## Oncorhynchus mykiss NP_001117745.1 – vitelline envelope protein alpha precursor

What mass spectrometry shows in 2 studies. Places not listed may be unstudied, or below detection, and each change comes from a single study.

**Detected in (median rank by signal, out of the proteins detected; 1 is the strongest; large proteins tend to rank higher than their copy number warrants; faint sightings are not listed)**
• coelomic fluid [rank 61 of 430 (1 study)]

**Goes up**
• 17α-ethinylestradiol (lower level) vs DMSO solvent control [whole-body alevins of rainbow trout]: quantified only in EE2 low (n=3)
• 17α-ethinylestradiol (higher level) vs DMSO solvent control [whole-body alevins of rainbow trout]: quantified only in EE2 high (n=3)